Amino acids and indole compounds in clubroot-inoculated canola (Brassica napus) seedlings, 7 days after inoculation, by positive-mode HILIC

Seedlings of the clubroot-susceptible spring canola cultivar Hi-Q were grown in a peat-based growing mix without silicon amendment and inoculated with Plasmodiophora brassicae, the soil-borne protist that causes clubroot galls on roots. Plants were washed, pooled, flash-frozen and extracted seven days after inoculation. This is the untreated reference in a study testing whether sodium silicate mixed into the soil lessens clubroot, and the panel covers a small set of targeted polar metabolites.

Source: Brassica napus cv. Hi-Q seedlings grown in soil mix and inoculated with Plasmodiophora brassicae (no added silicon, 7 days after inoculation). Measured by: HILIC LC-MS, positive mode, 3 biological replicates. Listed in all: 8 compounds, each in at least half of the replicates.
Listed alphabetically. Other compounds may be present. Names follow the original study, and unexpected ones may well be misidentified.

Alanine
Glutamic acid
Glutamine
Indole-3-acetonitrile
Isoleucine
Methionine
Proline
Tryptophan

The panel is mostly protein amino acids, including glutamine and glutamic acid, which are central to nitrogen assimilation. Indole-3-acetonitrile is an auxin precursor that crucifers can make from the indole glucosinolate glucobrassicin, and it is relevant here because clubroot gall formation involves auxin.